== CSK (Tyrosine-protein kinase) in Equus caballus ==

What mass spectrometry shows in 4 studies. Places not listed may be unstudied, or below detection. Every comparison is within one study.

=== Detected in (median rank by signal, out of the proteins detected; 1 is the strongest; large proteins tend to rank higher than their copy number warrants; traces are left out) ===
  myofibroblasts  #1200 of 3200 (1 study)
  articular cartilage  #1200 of 3000 (1 study)
  common digital extensor tendon  #1500 of 3800 (1 study)
  superficial digital flexor tendon  #1700 of 4600 (1 study)
  deep digital flexor tendon  #1700 of 3900 (1 study)
  right ventricle  #3100 of 4600 (1 study)
  right atrium  #3200 of 4800 (1 study)